Title: Dcbld1 Discoidin, CUB and LCCL domain-containing protein 1 in Mus musculus [Q9D4J3]

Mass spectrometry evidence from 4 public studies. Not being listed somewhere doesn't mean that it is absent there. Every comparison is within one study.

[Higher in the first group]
* anti-IgM + anti-CD40 + IL-4 (40 h) vs naive, in B cells purified from lymph nodes of adult C57BL/6 mice: quantified only in IgM + CD40 + IL-4 (n=3)
* anti-IgM + IL-4 (40 h) vs naive, in B cells purified from lymph nodes of adult C57BL/6 mice: quantified only in IgM + IL-4 (n=3)
* wild-type C. rodentium-attached cells (6 dpi) vs uninfected, in EpCAM+ colonic epithelial cells sorted from distal colon of C57BL/6 mice: 1.4× (n=3)
* CRM12 C. rodentium-attached cells (6 dpi) vs uninfected, in EpCAM+ colonic epithelial cells sorted from distal colon of C57BL/6 mice: 1.6× (n=3)
* 6-AN/Cys@ZIF-8 (24 h) vs untreated, in mouse Hepa1-6 hepatoma cells: 1.6× (n=4)
* wild-type Citrobacter rodentium infection vs uninfected, in intestinal epithelial cells isolated from the colon of mice: 1.5× (n=2)